## LOC542464 Peroxidase in Zea mays

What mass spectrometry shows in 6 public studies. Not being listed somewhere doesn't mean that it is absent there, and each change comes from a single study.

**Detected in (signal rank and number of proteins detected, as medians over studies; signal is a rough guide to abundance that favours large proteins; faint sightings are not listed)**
- root: rank 18 of 1000 (4 studies, 10 to 400)
- root (Zea mays with Herbaspirillum seropedicae): rank 130 of 1000 (1 study)

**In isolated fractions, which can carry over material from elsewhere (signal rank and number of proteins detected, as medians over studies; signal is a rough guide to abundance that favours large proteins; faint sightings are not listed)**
- root apoplast, apoplastic fluid: rank 100 of 1200 (1 study)

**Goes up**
- PEG osmotic stress vs control in sensitive line — leaves of popcorn maize seedlings of the osmotic-sensitive inbred line 1877-3 — quantified only in Sensitive PEG (n=3)

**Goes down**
- low nitrogen (10% N) vs high nitrogen (100% N) — roots of popcorn inbred line P2 (high nitrogen use efficiency) at V6 stage — 2.6× (n=3)
- low nitrogen (10% N) vs high nitrogen (100% N) — roots of popcorn inbred line L80 (low nitrogen use efficiency) at V6 stage — 3.2× (n=3)